Probable short-chain dehydrogenase (PA3883), Pseudomonas aeruginosa

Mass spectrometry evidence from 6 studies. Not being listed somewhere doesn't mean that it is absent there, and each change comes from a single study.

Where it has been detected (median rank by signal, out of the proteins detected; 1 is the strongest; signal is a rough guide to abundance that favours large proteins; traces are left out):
* cultured cells (Pseudomonas aeruginosa with Pseudomonas phage WCHPA-P1): #1300 of 3400 (1 study)
* cultured cells: #2300 of 3800 (4 studies, 1900 to 2700)

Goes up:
* Pseudomonas aeruginosa clinical isolate LESB58 grown in cation-adjusted Mueller-Hinton broth | hydrogen peroxide (2 h) vs untreated 2 h control | 2.3-fold (n=4)

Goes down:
* Pseudomonas aeruginosa cultured in LB medium to early stationary phase | oxaborole-resistant mutant 7 vs wild type | 1.6-fold (n=4)
* Pseudomonas aeruginosa cultured in LB medium to early stationary phase | oxaborole-resistant mutant 11 vs wild type | 1.5-fold (n=4)